== Small ribosomal subunit biogenesis GTPase RsgA (rsgA), Staphylococcus aureus ==

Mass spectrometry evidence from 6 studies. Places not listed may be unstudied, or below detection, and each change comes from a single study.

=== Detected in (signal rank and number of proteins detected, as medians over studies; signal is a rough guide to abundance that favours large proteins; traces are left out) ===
- cultured cells — #770 of 1600 (5 studies, 450 to 1100)

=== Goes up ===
- Staphylococcus aureus USA300 Lac (JE2) cells | 6 µM L15 (5 h) vs DMSO | 1.6× (n=4)
- Staphylococcus aureus USA300 JE2 cultures in BHI broth | cefazolin (16 µg/mL) vs untreated | 2× (n=3)

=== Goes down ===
- Staphylococcus aureus JE2 (MRSA) cultures grown on agar | growth on bovine serum vs growth on BHI | 2.9× (n=5)
- Staphylococcus aureus JE2 (MRSA) cultures grown on agar | growth in milk vs growth on BHI | 2.3× (n=5)